Title: Bacteroides thetaiotaomicron Dipeptidyl-peptidase (BT_0237)

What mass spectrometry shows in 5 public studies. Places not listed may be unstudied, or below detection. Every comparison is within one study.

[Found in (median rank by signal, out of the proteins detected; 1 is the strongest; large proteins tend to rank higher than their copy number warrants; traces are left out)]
- cultured cells [rank 380 of 1900 (4 studies, 100 to 500)]
- cultured cells (Bacteroides thetaiotaomicron with Agathobacter rectalis) [rank 500 of 2000 (1 study)]

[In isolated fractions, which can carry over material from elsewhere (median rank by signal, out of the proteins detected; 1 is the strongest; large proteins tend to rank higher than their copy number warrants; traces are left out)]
- cultured cells, membranes [rank 770 of 3200 (1 study)]